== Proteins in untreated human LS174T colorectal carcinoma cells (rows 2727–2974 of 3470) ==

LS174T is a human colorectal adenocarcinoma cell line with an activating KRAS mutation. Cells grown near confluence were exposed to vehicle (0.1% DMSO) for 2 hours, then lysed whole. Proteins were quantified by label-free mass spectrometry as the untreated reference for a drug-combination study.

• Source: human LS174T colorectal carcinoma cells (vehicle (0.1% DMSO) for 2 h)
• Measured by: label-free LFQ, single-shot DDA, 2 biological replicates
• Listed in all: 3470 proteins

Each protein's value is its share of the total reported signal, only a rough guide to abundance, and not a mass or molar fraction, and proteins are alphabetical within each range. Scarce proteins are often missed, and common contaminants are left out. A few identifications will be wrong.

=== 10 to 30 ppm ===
ACSL5 (Long-chain-fatty-acid--CoA ligase 5); ACTR10 (Actin-related protein 10); AFG2A (ATPase family gene 2 protein homolog A); AGR3 (Anterior gradient protein 3); ALAD (Delta-aminolevulinic acid dehydratase); ANAPC5 (Anaphase-promoting complex subunit 5); ANKHD1 (Ankyrin repeat and KH domain-containing protein 1); ANKRD28 (Serine/threonine-protein phosphatase 6 regulatory ankyrin repeat subunit A); ANLN (Anillin); APOOL (MICOS complex subunit MIC27); APP (Amyloid-beta precursor protein); ARFGAP1 (ADP-ribosylation factor GTPase-activating protein 1); ARFGEF2 (Brefeldin A-inhibited guanine nucleotide-exchange protein 2); ARHGAP35 (Rho GTPase-activating protein 35); ARIH1 (E3 ubiquitin-protein ligase ARIH1); ARL6IP5 (PRA1 family protein 3); ASCC3 (Activating signal cointegrator 1 complex subunit 3); ATG5 (Autophagy protein 5); ATP2C1 (Calcium-transporting ATPase type 2C member 1); BAIAP2 (BAR/IMD domain-containing adapter protein 2); BCAR1 (Breast cancer anti-estrogen resistance protein 1); BMI1/PCGF2 (Polycomb complex protein BMI-1); BRD2 (Bromodomain-containing protein 2); BRD4 (Bromodomain-containing protein 4).
BUD13 (BUD13 homolog); CA12 (Carbonic anhydrase 12); CDC42EP4 (Cdc42 effector protein 4); CGN (Cingulin); CHAMP1 (Chromosome alignment-maintaining phosphoprotein 1); CHEK1 (Serine/threonine-protein kinase Chk1); CNOT10 (CCR4-NOT transcription complex subunit 10); COA4 (Cytochrome c oxidase assembly factor 4 homolog, mitochondrial); COG7 (Conserved oligomeric Golgi complex subunit 7); COMMD9 (COMM domain-containing protein 9); COX20 (Cytochrome c oxidase assembly protein COX20, mitochondrial); CPPED1 (Serine/threonine-protein phosphatase CPPED1); CREB1 (Cyclic AMP-responsive element-binding protein 1); CRNKL1 (Crooked neck-like protein 1); CST3 (Cystatin-C); CTPS2 (CTP synthase 2); CYBA (Cytochrome b-245 light chain); DCTN3 (Dynactin subunit 3); DENND10/DENND10P1 (DENN domain-containing protein 10); DNASE2 (Deoxyribonuclease-2-alpha); ESRP2 (Epithelial splicing regulatory protein 2); EXOC7 (Exocyst complex component 7); FAM120B (Constitutive coactivator of peroxisome proliferator-activated receptor gamma); FAT1 (Protocadherin Fat 1).
FKBP2 (Peptidyl-prolyl cis-trans isomerase FKBP2); FKBP5 (Peptidyl-prolyl cis-trans isomerase FKBP5); FLAD1 (FAD synthase); FMNL1 (Formin-like protein 1); GCHFR (GTP cyclohydrolase 1 feedback regulatory protein); GDF15 (Growth/differentiation factor 15); GFER (FAD-linked sulfhydryl oxidase ALR); GID8 (Glucose-induced degradation protein 8 homolog); GINS1 (DNA replication complex GINS protein PSF1); GTF2E1 (General transcription factor IIE subunit 1); GTF3C4 (General transcription factor 3C polypeptide 4); HEATR3 (HEAT repeat-containing protein 3); HIBADH (3-hydroxyisobutyrate dehydrogenase, mitochondrial); HPCAL1 (Hippocalcin-like protein 1); HS2ST1 (Heparan sulfate 2-O-sulfotransferase 1); IFI35 (Interferon-induced 35 kDa protein); IMPA2 (Inositol monophosphatase 2); INTS3 (Integrator complex subunit 3); IRF3 (Interferon regulatory factor 3); JMJD6 (Bifunctional arginine demethylase and lysyl-hydroxylase JMJD6); KCTD5 (BTB/POZ domain-containing protein KCTD5); KIF21A (Kinesin-like protein KIF21A); KLF5 (Krueppel-like factor 5); LANCL2 (LanC-like protein 2).
LYPLAL1 (Lysophospholipase-like protein 1); MCRIP2 (MAPK regulated corepressor interacting protein 2); MINPP1 (Multiple inositol polyphosphate phosphatase 1); MRFAP1 (MORF4 family-associated protein 1); MRPL23 (Large ribosomal subunit protein uL23m); MRTFB (Myocardin-related transcription factor B); MUC6 (Mucin-6); MYD88 (Myeloid differentiation primary response protein MyD88); NABP2 (SOSS complex subunit B1); NDUFA13 (NADH dehydrogenase [ubiquinone] 1 alpha subcomplex subunit 13); NDUFB9 (NADH dehydrogenase [ubiquinone] 1 beta subcomplex subunit 9); NDUFC2/NDUFC2-KCTD14 (NADH dehydrogenase [ubiquinone] 1 subunit C2); NFIA (Nuclear factor 1 A-type); NHSL3 (NHS-like protein 3); NME3 (Nucleoside diphosphate kinase 3); NOP53 (Ribosome biogenesis protein NOP53); NUDT16L1 (Tudor-interacting repair regulator protein); OARD1 (ADP-ribose glycohydrolase OARD1); OSBPL8 (Oxysterol-binding protein-related protein 8); OXA1L (Mitochondrial inner membrane protein OXA1L); OXSM (3-oxoacyl-[acyl-carrier-protein] synthase, mitochondrial); P3H1 (Prolyl 3-hydroxylase 1); PARP9 (Protein mono-ADP-ribosyltransferase PARP9); PCF11 (Pre-mRNA cleavage complex 2 protein Pcf11).
PGRMC2 (Membrane-associated progesterone receptor component 2); PHC2 (Polyhomeotic-like protein 2); PIK3R4 (Phosphoinositide 3-kinase regulatory subunit 4); PITPNA (Phosphatidylinositol transfer protein alpha isoform); PLCD3 (1-phosphatidylinositol 4,5-bisphosphate phosphodiesterase delta-3); POLA2 (DNA polymerase alpha subunit B); POLR1E (DNA-directed RNA polymerase I subunit RPA49); POLR1F (DNA-directed RNA polymerase I subunit RPA43); POU2F1 (POU domain, class 2, transcription factor 1); PSMG3 (Proteasome assembly chaperone 3); PYROXD1 (Pyridine nucleotide-disulfide oxidoreductase domain-containing protein 1); RAB20 (Ras-related protein Rab-20); RAB32 (Ras-related protein Rab-32); RABGAP1 (Rab GTPase-activating protein 1); RANBP10 (Ran-binding protein 10); RBM33 (RNA-binding protein 33); RHPN2 (Rhophilin-2); RIOK2 (Serine/threonine-protein kinase RIO2); RIOX2 (Ribosomal oxygenase 2); RNF214 (RING finger protein 214); RPF1 (Ribosome production factor 1); SCAF4 (SR-related and CTD-associated factor 4); SCCPDH (Saccharopine dehydrogenase-like oxidoreductase); SEC24D (Protein transport protein Sec24D).
SEPTIN10 (Septin-10); SHROOM3 (Protein Shroom3); SLC27A2 (Long-chain fatty acid transport protein 2); SMYD5 (Protein-lysine N-trimethyltransferase SMYD5); SNAPIN (SNARE-associated protein Snapin); SOX9 (Transcription factor SOX-9); SP100 (Nuclear autoantigen Sp-100); SRA1 (Steroid receptor RNA activator 1); SRPK2 (SRSF protein kinase 2); STAT6 (Signal transducer and activator of transcription 6); SYNJ2BP (Synaptojanin-2-binding protein); TARS2 (Threonine--tRNA ligase, mitochondrial); TBC1D10B (TBC1 domain family member 10B); TBC1D5 (TBC1 domain family member 5); THOC7 (THO complex subunit 7); TMED4 (Transmembrane emp24 domain-containing protein 4); TMEM165 (Putative divalent cation/proton antiporter TMEM165); TRIP10 (Cdc42-interacting protein 4); UBE2Z (Ubiquitin-conjugating enzyme E2 Z); UNC13B (Protein unc-13 homolog B); USP15 (Ubiquitin carboxyl-terminal hydrolase 15); VCPIP1 (Deubiquitinating protein VCPIP1); WTAP (Pre-mRNA-splicing regulator WTAP); YBEY (Endoribonuclease YbeY).
ZFAND6 (AN1-type zinc finger protein 6); ZMYM2 (Zinc finger MYM-type protein 2); ZNF24 (Zinc finger protein 24); ZNF787 (Zinc finger protein 787).

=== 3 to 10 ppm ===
ABRAXAS2 (BRISC complex subunit Abraxas 2); ACADS (Short-chain specific acyl-CoA dehydrogenase, mitochondrial); ADD3 (Gamma-adducin); AGRN (Agrin); AJUBA (LIM domain-containing protein ajuba); AKT1 (RAC-alpha serine/threonine-protein kinase); ANKZF1 (tRNA endonuclease ANKZF1); AP3S1 (AP-3 complex subunit sigma-1); ARFGAP3 (ADP-ribosylation factor GTPase-activating protein 3); ARL6IP4 (ADP-ribosylation factor-like protein 6-interacting protein 4); ATE1 (Arginyl-tRNA--protein transferase 1); ATP5MF (ATP synthase F(0) complex subunit f, mitochondrial); ATP6V1C1 (V-type proton ATPase subunit C 1); ATP8B1 (Phospholipid-transporting ATPase IC); AURKA (Aurora kinase A); C11orf54 (Ester hydrolase C11orf54); CAMK2G (Calcium/calmodulin-dependent protein kinase type II subunit gamma); CAMSAP3 (Calmodulin-regulated spectrin-associated protein 3); CDA (Cytidine deaminase); CDC123 (Translation initiation factor eIF2 assembly protein); CEP43 (Centrosomal protein 43); CMTR1 (Cap-specific mRNA (nucleoside-2'-O-)-methyltransferase 1); CNOT11 (CCR4-NOT transcription complex subunit 11); CPSF2 (Cleavage and polyadenylation specificity factor subunit 2); DAD1 (Dolichyl-diphosphooligosaccharide--protein glycosyltransferase subunit DAD1); DCAF8 (DDB1- and CUL4-associated factor 8); DIAPH2 (Protein diaphanous homolog 2); DIP2B (Disco-interacting protein 2 homolog B).
DNAJC13 (DnaJ homolog subfamily C member 13); DNAJC3 (DnaJ homolog subfamily C member 3); DPM1 (Dolichol-phosphate mannosyltransferase subunit 1); EMC1 (ER membrane protein complex subunit 1); EMC7 (Endoplasmic reticulum membrane protein complex subunit 7); EPHA1 (Ephrin type-A receptor 1); EPHB4 (Ephrin type-B receptor 4); FAM91A1 (Protein FAM91A1); FANCD2 (Fanconi anemia group D2 protein); FIBP (Acidic fibroblast growth factor intracellular-binding protein); FOXK1 (Forkhead box protein K1); FOXRED1 (FAD-dependent oxidoreductase domain-containing protein 1); GOLGA4 (Golgin subfamily A member 4); GPX2 (Glutathione peroxidase 2); HAX1 (HCLS1-associated protein X-1); HDHD5 (Haloacid dehalogenase-like hydrolase domain-containing 5); HEPH (Hephaestin); IMPA1 (Inositol monophosphatase 1); LARP7 (La-related protein 7); LRATD1 (Protein LRATD1); LRWD1 (Leucine-rich repeat and WD repeat-containing protein 1); MAP2K6 (Dual specificity mitogen-activated protein kinase kinase 6); MAP3K20 (Mitogen-activated protein kinase kinase kinase 20); MAP4K4 (Mitogen-activated protein kinase kinase kinase kinase 4); MAZ (Myc-associated zinc finger protein); MBP (Myelin basic protein); MMAB (Corrinoid adenosyltransferase MMAB); MOCOS (Molybdenum cofactor sulfurase).
MRPL40 (Large ribosomal subunit protein mL40); NAA35 (N-alpha-acetyltransferase 35, NatC auxiliary subunit); NCBP2 (Nuclear cap-binding protein subunit 2); NDUFS8 (NADH dehydrogenase [ubiquinone] iron-sulfur protein 8, mitochondrial); NDUFV3 (NADH dehydrogenase [ubiquinone] flavoprotein 3, mitochondrial); NFKBIB (NF-kappa-B inhibitor beta); NIT1 (Deaminated glutathione amidase); NOC3L (Nucleolar complex protein 3 homolog); NSD2 (Histone-lysine N-methyltransferase NSD2); PLOD1 (Procollagen-lysine,2-oxoglutarate 5-dioxygenase 1); POLR1B (DNA-directed RNA polymerase I subunit RPA2); POLR2I (DNA-directed RNA polymerase II subunit RPB9); PPP2R5A (Serine/threonine-protein phosphatase 2A 56 kDa regulatory subunit alpha isoform); PRP4K (Serine/threonine-protein kinase PRP4 homolog); PRPF38B (Pre-mRNA-splicing factor 38B); RBM19 (Probable RNA-binding protein 19); RIC8A (Chaperone Ric-8A); RNF213 (E3 ubiquitin-protein ligase RNF213); RP2 (Protein XRP2); RPE (Ribulose-phosphate 3-epimerase); RPRD2 (Regulation of nuclear pre-mRNA domain-containing protein 2); SDAD1 (Protein SDA1 homolog); SFSWAP (Splicing factor, suppressor of white-apricot homolog); SIRT1 (NAD-dependent protein deacetylase sirtuin-1); SMARCAD1 (SWI/SNF-related matrix-associated actin-dependent regulator of chromatin subfamily A containing DEAD/H box 1); SPAG7 (Sperm-associated antigen 7); SPATS2 (Spermatogenesis-associated serine-rich protein 2); SPTLC1 (Serine palmitoyltransferase 1).
SRPRB (Signal recognition particle receptor subunit beta); SRSF4 (Serine/arginine-rich splicing factor 4); STRN3 (Striatin-3); TAOK3 (Serine/threonine-protein kinase TAO3); TERF2 (Telomeric repeat-binding factor 2); TEX264 (Testis-expressed protein 264); THEM4 (Acyl-coenzyme A thioesterase THEM4); TMEM30A (Cell cycle control protein 50A); TMEM70 (Transmembrane protein 70, mitochondrial); TMF1 (TATA element modulatory factor); TNRC6B (Trinucleotide repeat-containing gene 6B protein); TOM1 (Target of Myb1 membrane trafficking protein); UBL7 (Ubiquitin-like protein 7); VPS13C (Intermembrane lipid transfer protein VPS13C); ZNF593 (Zinc finger protein 593); ZNF595/ZNF519/ZNF732 (Zinc finger protein 595).